## wdr91, WD repeat-containing protein 91, Danio rerio [Q6TEN6]

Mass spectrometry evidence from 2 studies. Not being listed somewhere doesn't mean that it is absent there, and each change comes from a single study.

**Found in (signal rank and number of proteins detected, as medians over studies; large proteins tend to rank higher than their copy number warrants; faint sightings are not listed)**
- embryo — no. 2400 of 7700 (1 study)
- PAC2 cells — no. 3000 of 6400 (1 study)

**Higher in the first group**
- zebrafish PAC2 embryonic cell line cultured cells | day 14 (stationary phase) vs day 8 (exponential phase) | 1.6× (n=4)